Title: PF3D7_1119900 Protein transport protein SEC16, putative, Plasmodium falciparum

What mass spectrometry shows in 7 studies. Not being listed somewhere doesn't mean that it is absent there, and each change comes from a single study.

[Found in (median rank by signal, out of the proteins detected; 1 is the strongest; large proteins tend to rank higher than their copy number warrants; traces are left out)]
• cultured cells (Plasmodium falciparum with Homo sapiens): no. 1000 of 2600 (1 study)
• asexual blood stage (Plasmodium falciparum with Homo sapiens): no. 2700 of 5900 (1 study)
• cultured cells: no. 2300 of 3800 (2 studies, 2000 to 2500)
• gametocytes: no. 2500 of 4300 (1 study)

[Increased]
• DPL deletion vs wild type, day 9 [Plasmodium falciparum IGP2 gametocytes in cultured human red blood cells]: 1.6× (n=4)

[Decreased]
• GID2 knockout vs wild type [Plasmodium falciparum parasites in cultured human red blood cells, whole cell lysate]: 1.8× (n=5)

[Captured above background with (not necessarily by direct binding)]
• PhIL1-BirA-GFP with biotin vs wild-type 3D7 with biotin [streptavidin pull-downs from Plasmodium falciparum PfPhIL1-BirA-GFP blood-stage parasites vs streptavidin pull-downs from Plasmodium falciparum 3D7 blood-stage parasites]: 3.1× (n=2)
• SPM3-BirA*-GFP pull-down vs parental control pull-down [streptavidin pull-downs from Plasmodium falciparum 3D7-iGP stage III gametocytes grown in human erythrocytes]: 2.3× (n=3)
• PfSAMS-GFP-BirA pull-down vs wild-type NF54 control pull-down [streptavidin pull-downs from schizont-stage Plasmodium falciparum NF54 parasites cultured in human erythrocytes]: quantified only in PfSAMS BioID (n=3)